**Shotgun proteome of Desulfosarcina variabilis 3be13 grown on benzoate under sulfate-reducing conditions**

Desulfosarcina variabilis 3be13 is a marine sulfate-reducing bacterium of the Desulfobacteraceae that oxidizes organic substrates completely to CO2. It was isolated from anoxic sediment of a Mediterranean lagoon. Here cells were adapted over several passages to benzoate as the sole organic substrate, grown anoxically with sulfate as the electron acceptor, harvested in mid-linear growth, and lysed in urea/thiourea for in-solution tryptic digestion. Anaerobic bacteria degrade benzoate via benzoyl-CoA, whose aromatic ring is reduced and opened. The resulting acetyl-CoA is oxidized to CO2 by running the Wood–Ljungdahl (CO dehydrogenase/acetyl-CoA synthase) pathway in reverse.

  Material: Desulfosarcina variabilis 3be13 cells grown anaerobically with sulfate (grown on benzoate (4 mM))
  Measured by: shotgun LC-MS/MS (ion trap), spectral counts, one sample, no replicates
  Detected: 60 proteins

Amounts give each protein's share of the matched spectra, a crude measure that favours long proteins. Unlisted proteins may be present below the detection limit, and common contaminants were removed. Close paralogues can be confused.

rank,symbol,protein id,protein,share (%)
1,groL_1,A0A5K7ZKW5,Chaperonin GroEL,10
2,fhs,A0A5K8A1M9,Formate--tetrahydrofolate ligase,7
3,aprA,A0A5K7Z9T7,Adenylylsulfate reductase subunit alpha,5.5
4,dsvA,A0A5K7ZTJ6,"Sulfite reductase, dissimilatory-type subunit alpha",5.1
5,folD2,A0A5K7ZES4,Bifunctional protein FolD,3.9
6,atpD,A0A5K7ZGR2,ATP synthase subunit beta,3.5
7,sat,A0A5K7Z5Z7,sulfate adenylyltransferase,3.5
8,DSCW_28530,A0A5K7Z165,CO-methylating acetyl-CoA synthase,3.2
9,DSCO28_67860,A0A5K8A1T2,propanoyl-CoA C-acyltransferase,2.4
10,adk,A0A5K8A2G9,Adenylate kinase,2.4
11,tuf_2,A0A5K7ZFM5,Elongation factor Tu,2.2
12,DSCO28_59750,A0A5K7ZYR5,CO dehydrogenase/acetyl-CoA synthase delta subunit TIM barrel domain-containing protein,1.8
13,DSCO28_67880,A0A5K8A107,6-oxocyclohex-1-ene-1-carbonyl-CoA hydratase,1.8
14,DSCO28_47920,A0A5K7ZVP1,Heterodisulfide reductase subunit A,1.7
15,DSCW_40220,A0A5K7Z7A9,Heterodisulfide reductase subunit A,1.7
16,DSCO28_20210,A0A5K7ZM76,Aldehyde ferredoxin oxidoreductase,1.5
17,aprB,A0A5K7ZVK4,Adenylylsulfate reductase subunit beta,1.5
18,DSCO28_41580,A0A5K7ZTR6,Pyruvate carboxylase,1.4
19,DSCW_35280,A0A5K7Z8T4,"Glutamate synthase (NADPH), homotetrameric",1.4
20,glnA,A0A5K7ZW53,Glutamine synthetase,1.3
21,hppA,A0A5K7ZZ76,K(+)-insensitive pyrophosphate-energized proton pump,1.3
22,rho_2,A0A5K8A2K6,Transcription termination factor Rho,1.3
23,DSCO28_32420,A0A5K7ZN07,Dehydrogenase,1.3
24,acdB_3,A0A5K8A1H6,Acyl-CoA dehydrogenase,1.1
25,acdB,A0A5K7ZGC2,Acyl-CoA dehydrogenase,1.1
26,DSCW_37250,A0A5K7Z5M5,Pyruvate carboxylase,1.1
27,DSCW_40210,A0A5K7ZDT1,Heterodisulfide reductase subunit A,1.1
28,DSCO28_59720,A0A5K7ZZ20,Corrinoid/iron-sulfur protein large subunit,1.1
29,DSCO28_40230,A0A5K7ZTB4,phosphoenolpyruvate carboxykinase (GTP),0.98
30,rplL,A0A5K7Z2M9,Large ribosomal subunit protein bL12,0.98
31,DSCW_28540,A0A5K7ZH69,Corrinoid/iron-sulfur protein large subunit,0.98
32,eno,A0A5K7ZNI1,Enolase,0.98
33,mdh,A0A5K7YYW5,Malate dehydrogenase,0.84
34,DSCW_37230,A0A5K7Z3H6,Propionyl-CoA carboxylase beta chain,0.84
35,cooS_3,A0A5K7ZYT8,Carbon monoxide dehydrogenase,0.84
36,poR,A0A5K7ZJK9,Pyruvate:ferredoxin oxidoreductase,0.84
37,dsrB,Q93QV1,Dissimilatory sulfite reductase beta subunit,0.84
38,DSCW_35290,A0A5K7Z283,Ferredoxin-NADP+ reductase subunit alpha,0.84
39,DSCW_22800,A0A5K7Z4K8,Glutaconyl-CoA decarboxylase subunit alpha,0.7
40,DSCO28_57300,A0A5K7ZYE5,3-hydroxyacyl-CoA dehydrogenase,0.7
41,dsrA,Q93QV2,Dissimilatory sulfite reductase alpha subunit,0.7
42,rpsF,A0A5K7ZQE2,Small ribosomal subunit protein bS6,0.7
43,DSCO28_46150,A0A5K7ZUZ5,ABC transporter substrate-binding protein,0.7
44,DSCO28_45190,A0A5K7ZUP0,Amino acid ABC transporter substrate-binding protein,0.56
45,DSCW_57120,A0A5K7ZC06,Methylenetetrahydrofolate reductase,0.56
46,DSCW_63320,A0A5K7ZDS0,Peptidyl-prolyl cis-trans isomerase,0.56
47,dnaK_3,A0A5K7ZYZ3,Chaperone protein DnaK,0.56
48,DSCO28_12570,A0A5K7ZII2,Oxidoreductase,0.56
49,DSCW_49490,A0A5K7Z6A0,Acetyl-CoA acetyltransferase,0.42
50,serA_1,A0A5K7ZCU7,D-3-phosphoglycerate dehydrogenase,0.42
51,DSCO28_58350,A0A5K7ZYC8,Glyceraldehyde-3-phosphate dehydrogenase,0.42
52,atpG_1,A0A5K7ZZH4,ATP synthase gamma chain,0.42
53,DSCO28_47910,A0A5K7ZVE9,Heterodisulfide reductase subunit A,0.42
54,tsf,A0A5K8A263,Elongation factor Ts,0.42
55,DSCO28_59710,A0A5K7ZYQ6,5-methyltetrahydrofolate corrinoid/iron sulfur protein methyltransferase,0.42
56,guaB,A0A5K7ZBL3,Inosine-5'-monophosphate dehydrogenase,0.42
57,fusA-1,A0A5K7ZQZ7,Elongation factor G,0.42
58,DSCO28_32290,A0A5K7ZRS7,Acyl CoA:acetate/3-ketoacid CoA transferase,0.42
59,DSCO28_46070,A0A5K7ZV47,NADH dehydrogenase,0.42
60,rpsB,A0A5K8A270,Small ribosomal subunit protein uS2,0.42

The dissimilatory sulfate-reduction machinery is prominent: sulfate adenylyltransferase, APS reductase AprAB and dissimilatory sulfite reductase subunits. So are enzymes of the oxidative Wood–Ljungdahl pathway, including formate–tetrahydrofolate ligase, FolD, CO dehydrogenase/acetyl-CoA synthase, the corrinoid iron–sulfur protein and methylenetetrahydrofolate reductase. Enzymes of anaerobic benzoate degradation are also detected: the ring-cleaving 6-oxocyclohex-1-ene-1-carbonyl-CoA hydratase and, further downstream, glutaconyl-CoA decarboxylase. Values are shares of total spectral counts in the sample, not absolute amounts. Many proteins are named after their closest homologs in the related species Desulfosarcina ovata and Desulfosarcina widdelii.